**TLN1 Talin 1, Equus caballus**

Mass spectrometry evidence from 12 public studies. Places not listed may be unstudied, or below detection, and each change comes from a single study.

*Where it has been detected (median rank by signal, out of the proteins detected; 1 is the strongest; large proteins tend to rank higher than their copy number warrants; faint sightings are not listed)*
myofibroblasts; #8 of 3200 (1 study)
synovial fluid; #14 of 670 (1 study)
right ventricle; #140 of 4600 (1 study)
dental pulp; #88 of 880 (1 study)
deep digital flexor tendon; #370 of 3900 (1 study)
blood plasma; #58 of 91 (1 study)
common digital extensor tendon; #390 of 3800 (1 study)
superficial digital flexor tendon; #430 of 4600 (1 study)
articular cartilage; #360 of 3000 (1 study)
endometrium; #330 of 2000 (1 study)
right atrium; #510 of 3900 (2 studies, 95 to 920)
left ventricle; #530 of 3600 (2 studies, 160 to 890)
left atrium; #670 of 3100 (3 studies, 140 to 820)

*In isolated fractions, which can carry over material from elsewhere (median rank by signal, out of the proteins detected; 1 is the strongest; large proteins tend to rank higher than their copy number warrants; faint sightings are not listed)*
synovial fluid, depleted of abundant proteins; #37 of 280 (1 study)
myofibroblasts, culture medium; #99 of 610 (1 study)
co-culture, culture medium; #120 of 600 (1 study)
blood plasma, depleted of abundant proteins; #180 of 930 (1 study)